Lrrn4cl – LRRN4 C-terminal-like protein in Mus musculus

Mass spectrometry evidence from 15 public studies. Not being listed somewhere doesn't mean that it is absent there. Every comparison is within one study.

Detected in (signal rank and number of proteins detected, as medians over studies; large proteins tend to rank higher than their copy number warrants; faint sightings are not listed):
- subcutaneous white adipose tissue	rank 2300 of 6900 (2 studies, 1500 to 3000)
- lymph node fibroblastic reticular cells	rank 1700 of 2800 (1 study)
- skeletal muscle	rank 3000 of 6500 (3 studies, 1300 to 3100)
- nucleus pulposus	rank 2500 of 4300 (1 study)
- ovary	rank 3700 of 7900 (1 study)
- stomach	rank 3800 of 7700 (1 study)
- GT1-7 cells	rank 2900 of 4200 (1 study)
- pericytes	rank 3100 of 5000 (1 study)
- thoracic aorta	rank 4000 of 7900 (1 study)
- visceral adipose tissue	rank 4900 of 8700 (1 study)
- subcutaneous adipose tissue	rank 5100 of 8700 (1 study)
- lung fibroblasts	rank 4900 of 7100 (1 study)

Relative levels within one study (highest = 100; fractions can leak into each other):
- fractions of 4T1 cells: small extracellular vesicles 100, motile vesicles 44, 2800 g pellet 27, large extracellular vesicles 20, down to blebbisomes 16

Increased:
- quiescent primary lung fibroblasts from mice, grown to confluence in culture | 32 °C vs 37 °C, both in 350 mOsm/l medium | 1.9-fold (n=2)

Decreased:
- cultured mouse keratinocytes co-cultured with dermal fibroblasts | Foxn1 overexpression vs GFP control, both in normoxia | 1.6-fold
- cultured mouse keratinocytes co-cultured with dermal fibroblasts | Foxn1 overexpression vs GFP control, both in hypoxia | 1.9-fold

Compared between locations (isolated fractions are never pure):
- extracellular vesicles from mouse 4T1 breast cancer cells | MoVes vs small EVs | 2-fold lower (n=3)
- extracellular vesicles from mouse 4T1 breast cancer cells | MoVes vs large EVs | 1.9-fold higher (n=3)